# pxmp-4 (PeroXisomal Membrane Protein homolog) in Caenorhabditis elegans

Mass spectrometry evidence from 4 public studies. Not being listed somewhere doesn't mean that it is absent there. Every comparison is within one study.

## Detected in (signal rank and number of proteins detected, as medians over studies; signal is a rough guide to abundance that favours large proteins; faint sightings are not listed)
intestine [#1500 of 2100 (1 study)]
whole organism [#2700 of 5300 (1 study)]
whole animal [#3400 of 6000 (1 study)]

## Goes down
insoluble protein aggregates from Caenorhabditis elegans; day 6 vs day 0, wild type: quantified only in wt D0 (n=3)

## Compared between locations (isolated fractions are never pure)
Caenorhabditis elegans; gonad vs intestine, single-worm tissue: quantified only in intestine, 1 worm (n=6)
Caenorhabditis elegans; gonad vs intestine, tissue pooled from five worms: quantified only in intestine, 5 worms (n=4)